TG 16:1_18:2_18:3

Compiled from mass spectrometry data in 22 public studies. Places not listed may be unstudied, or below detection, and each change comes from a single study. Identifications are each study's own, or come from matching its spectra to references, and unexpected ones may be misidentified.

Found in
  blood plasma (Homo sapiens)	3 studies
  liver (Mus musculus)	3 studies
  blood serum (Homo sapiens)	2 studies
  ear skin (Mus musculus)	2 studies
  blood serum (Mus musculus)	2 studies
  bulb (Allium sativum)	1 study
  shoot (Arabidopsis thaliana)	1 study
  fruit (Fragaria x ananassa)	1 study
  whole body (Haemonchus contortus)	1 study
  dried blood spots (Homo sapiens)	1 study
  liver (Homo sapiens)	1 study
  bone (Homo sapiens)	1 study
  MIA PaCa-2 cells (Homo sapiens)	1 study
  PANC-1 cells (Homo sapiens)	1 study
  blood (Homo sapiens)	1 study
  white adipose tissue (Homo sapiens)	1 study
  adrenal gland (Mus musculus)	1 study
  brown adipose tissue (Mus musculus)	1 study
  eye (Mus musculus)	1 study
  kidney (Mus musculus)	1 study
  skeletal muscle (Mus musculus)	1 study
  small intestine (Mus musculus)	1 study
  testis (Mus musculus)	1 study
  white adipose tissue (Mus musculus)	1 study
  blood plasma (Mus musculus)	1 study
  adipose tissue (Mus musculus)	1 study
  inguinal adipose tissue (Mus musculus)	1 study
  perigonadal adipose tissue (Mus musculus)	1 study
  pancreatic cancer cells (Mus musculus)	1 study
  perigonadal white adipose tissue (Mus musculus)	1 study
  brain (Mus musculus)	1 study
  fruit (Solanum lycopersicum)	1 study

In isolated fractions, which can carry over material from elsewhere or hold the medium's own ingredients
  skeletal muscle, mitochondria (Mus musculus)	1 study

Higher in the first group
  alpha-eleostearic acid (50 uM, 24 h) vs vehicle, in RPMI, in mouse pancreatic ductal adenocarcinoma mPDAC1 cells cultured in RPMI: 22x (n=3)
  alpha-eleostearic acid (50 uM, 24 h) vs vehicle, in TIFM, in mouse pancreatic ductal adenocarcinoma mPDAC1 cells cultured in tumor interstitial fluid medium (TIFM): 51x (n=3)
  tung oil-BSA vs fatty acid-free BSA, cells in TIFM, in mouse mPDAC1 pancreatic cancer cells cultured in TIFM (tumor interstitial fluid medium): quantified only in TIFM tung oil (n=3)
  heat stress (38 °C, 1 day) vs control (22 °C), in upper-ground parts of 17-day-old Arabidopsis thaliana Col-0 plants grown on agar plates: 7.3x (n=3)

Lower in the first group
  deoxycholic acid in drinking water vs plain water, both on chow diet, in serum of adult male C57BL/6 mice: 2.3x (n=11)
  high-fat diet vs chow diet, both with plain water, in serum of adult male C57BL/6 mice: 3.6x (n=11)
  diabetes vs non-diabetic controls, in dried blood spots from older men: 2.1x (n=5)
  Spade vs wild type at 8 weeks, in ear skin of mice at 8 weeks of age: 1.6x (n=4)
  Spade vs wild type at 10 weeks, in ear skin of mice at 10 weeks of age: 3.4x (n=3)